**VITISV_003756 FAD-binding PCMH-type domain-containing protein in Vitis vinifera**

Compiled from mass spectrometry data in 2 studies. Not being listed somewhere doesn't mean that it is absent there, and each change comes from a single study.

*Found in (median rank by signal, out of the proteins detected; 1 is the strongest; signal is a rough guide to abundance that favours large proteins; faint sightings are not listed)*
* leaf petiole (Vitis vinifera with Grapevine red blotch virus)  no. 800 of 4000 (1 study)
* leaf petiole  no. 800 of 3900 (1 study)

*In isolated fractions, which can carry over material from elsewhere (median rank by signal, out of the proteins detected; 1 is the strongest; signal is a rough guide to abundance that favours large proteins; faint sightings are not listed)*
* leaf, apoplastic fluid  no. 10 of 280 (1 study)